== ccnc (Cyclin-C) in Xenopus laevis ==

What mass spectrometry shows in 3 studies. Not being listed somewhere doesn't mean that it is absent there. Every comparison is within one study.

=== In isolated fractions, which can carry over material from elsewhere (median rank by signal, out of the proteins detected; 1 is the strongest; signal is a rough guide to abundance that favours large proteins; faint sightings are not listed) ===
• egg extract, chromatin [no. 180 of 1200 (1 study)]

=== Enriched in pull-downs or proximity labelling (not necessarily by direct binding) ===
• antibody pull-downs from Xenopus laevis egg extract | SCAI-C antibody pull-down vs control IgG | quantified only in SCAI-C (n=4)
• DNA-bead pull-downs from Xenopus laevis egg extract | DNA beads vs control | 7.1× (n=4)